Title: EEF1AKMT4 (EEF1A lysine methyltransferase 4) in Homo sapiens [P0DPD7]

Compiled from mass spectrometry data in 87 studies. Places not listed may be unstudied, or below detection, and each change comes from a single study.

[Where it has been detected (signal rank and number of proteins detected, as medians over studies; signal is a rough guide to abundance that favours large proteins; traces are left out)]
* SW1463 cells  #2300 of 8600 (1 study)
* lymphoma cell lines  #3000 of 9100 (1 study)
* Ramos cells  #2400 of 5700 (2 studies, 2100 to 2800)
* prostate cancer cells  #3500 of 9600 (1 study)
* sperm  #2600 of 5400 (2 studies, 1500 to 3700)
* T47D cells  #2900 of 5900 (3 studies, 2800 to 3300)
* MIA PaCa-2 cells  #2800 of 5600 (6 studies, 1800 to 3900)
* A2780 cells  #3200 of 7300 (1 study)
* MCF7 cells  #3300 of 7200 (5 studies, 2900 to 5000)
* QBI-293 cells  #3400 of 7000 (1 study)
* HMy2.C1R cells  #3800 of 7700 (1 study)
* BE(2)-C cells  #3800 of 7400 (1 study)
* MCF10A cells  #3800 of 7300 (2 studies, 3800 to 3900)
* cancer cell lines  #3700 of 6600 (1 study)
* K562 cells  #4000 of 7700 (7 studies, 3000 to 4700)
* 22Rv1 cells  #3700 of 6300 (2 studies, 3300 to 4100)
* BT-549 cells  #3500 of 5900 (2 studies, 2900 to 4200)
* PANC-1 cells  #4200 of 8200 (2 studies, 3500 to 4900)
* exocrine pancreas  #3900 of 6700 (1 study)
* keratinocytes  #3300 of 4900 (1 study)
* HEK293 cells  #4500 of 9000 (5 studies, 2900 to 6000)
* MEG-01 cells  #4100 of 7400 (1 study)
* SK-MEL-2 cells  #3900 of 6600 (1 study)
* A549 cells  #4300 of 7900 (5 studies, 3300 to 6000)
* MM.1S cells  #3600 of 5400 (1 study)
* Huh7 cells  #4600 of 9000 (4 studies, 2900 to 5400)
* OPM-2 cells  #4400 of 8100 (1 study)
* Calu-3 cells (Homo sapiens with Severe acute respiratory syndrome coronavirus 2)  #4200 of 7400 (1 study)
* SK-MEL-28 cells  #5100 of 11000 (1 study)
* Caco-2 cells (Homo sapiens with Severe acute respiratory syndrome coronavirus 2)  #4300 of 7400 (1 study)
* LS180 cells  #5300 of 11000 (1 study)
* SW480 cells  #4600 of 8000 (2 studies, 3900 to 5200)
* BT-474 cells  #4000 of 6100 (3 studies, 2500 to 5400)
* Caco-2 cells  #4400 of 7400 (1 study)
* SH-SY5Y cells  #4900 of 9000 (2 studies, 4700 to 5100)
* ovarian tumor  #4900 of 8900 (1 study)
* HCT116 cells  #5100 of 9700 (2 studies, 4900 to 5400)
* HEK293T cells  #4900 of 8700 (4 studies, 3600 to 5700)
* 1321N1 cells  #5400 of 11000 (1 study)
* MFM223 and MDA-MB-231 cells  #4400 of 6900 (1 study)
* articular chondrocytes  #4600 of 7200 (1 study)
* A549 cells (Homo sapiens with Simian adenovirus Y25 with Severe acute respiratory syndrome coronavirus 2)  #4300 of 6400 (1 study)
* Huh7 cells (Homo sapiens with SARS coronavirus)  #4400 of 6500 (1 study)
* Jurkat cells  #4800 of 7600 (4 studies, 3800 to 5100)
* DAOY cells  #4700 of 7000 (1 study)
* MDA-MB-231 cells  #4800 of 7300 (3 studies, 4200 to 5300)
* colorectal tumor  #5700 of 10000 (1 study)
* MDA-MB-468 cells  #6100 of 11000 (1 study)
* SNU-C5 cells  #5400 of 8000 (1 study)
* SNU-C5 cells (Homo sapiens with Escherichia coli)  #5800 of 9100 (1 study)
* HT-29 cells  #5900 of 9400 (2 studies, 5300 to 6500)
* Merkel cell carcinoma xenograft tumor (Homo sapiens with Mus musculus)  #7300 of 11000 (1 study)

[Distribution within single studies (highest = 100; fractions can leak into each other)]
* HCC2157 cells 100, SUM185PE cells 86, MDA-MB-453 cells 64, MDA-MB-468 cells 62, down to HCC1937 cells 43
* DND-41 cells 100, HPB-ALL cells 89, HAL-01 cells 76, COG-LL-356h cells 72, down to COG-LL-355h cells 37
* HuH-1 cells 100, PLC/PRF/5 cells 99, Huh7 cells 66, HuH-6 cells 50, down to HLF cells 10
* HuH-1 cells 100, PLC/PRF/5 cells 99, Huh7 cells 65, Huh-6 cells 50, down to HLF cells 10
* NOMO-1 cells 100, K562 cells 43, MOLM-16 cells 33

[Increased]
* SARS-CoV-2 infection (24 h) vs mock [human Calu-3 cells]: 1.8× (n=3)
* stimulation (anti-CD3/CD28, IL-12, IL-18, 18 h) vs IL-2 only [IL-2 expanded human MAIT cells isolated from blood and cultured]: 3× (n=4)
* KSFM vs MEM culture medium in RWPE-1 cells [human RWPE-1 benign prostate epithelial cells]: 1.9× (n=3)

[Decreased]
* cortical organoids (IDMA medium) vs undifferentiated iPSCs [10-week cortical organoids differentiated from human induced pluripotent stem cells vs human induced pluripotent stem cells (UCLiOO017-A-1 line)]: quantified only in iPSC (n=3)
* chronic heat stress 39 °C for 4 days vs 37 °C, wild type [human HEK293T cells]: 2.1× (n=3)
* chronic heat stress 39 °C for 1 day vs 37 °C, Hsp90α knockout [human HEK293T cells]: 1.8× (n=3)
* chronic heat stress 39 °C for 4 days vs 37 °C, Hsp90α knockout [human HEK293T cells]: 2.8× (n=3)
* chronic heat stress 39 °C for 1 day vs 37 °C, Hsp90β knockout [human HEK293T cells]: 2× (n=3)
* chronic heat stress 39 °C for 4 days vs 37 °C, Hsp90β knockout [human HEK293T cells]: 3.1× (n=3)
* induced hepatocytes vs iPSCs, both control [induced hepatocytes differentiated from human iPSCs in culture vs human induced pluripotent stem cells]: quantified only in iPSC control (n=5)
* day 7 of neuronal induction vs undifferentiated iPSCs [human iPSC-derived cells carrying doxycycline-inducible NGN2, cultured feeder-free]: 3.8× (n=3)
* day 14 of neuronal induction vs undifferentiated iPSCs [human iPSC-derived cells carrying doxycycline-inducible NGN2, cultured feeder-free]: 2.8× (n=3)
* day 15 of differentiation vs day 0, wild type [human LUHMES cells differentiated towards neurons in culture]: quantified only in WT day 0 (n=3)
* long-term estrogen deprivation vs parental regular medium [human MCF7 breast cancer cells]: 1.8× (n=3)
* dexamethasone plus spironolactone 10 µM vs solvent control [human MM1.S multiple myeloma cells]: 1.7× (n=4)
* PC3 prostate cancer cells vs benign RWPE-1 cells, both in MEM [human PC3 prostate cancer cells vs human RWPE-1 benign prostate epithelial cells]: 2.5× (n=3)
* day 3 vs day 0 of neuronal induction, 2D culture [human ReNcell neural stem cells differentiated into neurons]: 2.9× (n=2)
* day 8 vs day 0 of neuronal induction, 2D culture [human ReNcell neural stem cells differentiated into neurons]: 3.8× (n=2)
* day 18 vs day 0 of neuronal induction, 2D culture [human ReNcell neural stem cells differentiated into neurons]: 1.8× (n=2)
* 10 µM TCBPA vs DMSO (8 days) [in vitro differentiated human SGBS adipocytes]: 1.6× (n=4)
* SW620 vs SW480 cells [human SW620 colorectal adenocarcinoma cells vs human SW480 colorectal adenocarcinoma cells]: 1.7× (n=3)
* Pladienolide B (1.5 nM, 48 h) vs untreated [human SW620 colorectal adenocarcinoma cells]: 1.4× (n=3)

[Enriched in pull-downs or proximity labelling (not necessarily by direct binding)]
* EV RNA-tagged pull-down vs control, 1 h co-incubation [RNA-binding protein pull-downs from human Jurkat T cells co-incubated with EVs from RBE cells]: 5× (n=3)

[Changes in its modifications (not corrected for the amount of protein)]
* S3 phosphorylation (P0DPD7): lapatinib (24 h) vs DMSO [human OE19 oesophageal adenocarcinoma cells]: 2.5× lower (n=3)